**LPCAT1 (Lysophospholipid acyltransferase 1) in Arabidopsis thaliana [F4IDU4]**

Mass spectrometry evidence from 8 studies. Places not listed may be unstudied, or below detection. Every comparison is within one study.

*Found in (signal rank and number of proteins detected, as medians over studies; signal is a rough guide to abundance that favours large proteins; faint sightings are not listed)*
cultured cells; #1400 of 4700 (2 studies, 880 to 2000)
seedling; #2900 of 4900 (2 studies, 2400 to 3500)
leaf; #3000 of 4300 (1 study)
root; #4700 of 7600 (3 studies, 2100 to 5500)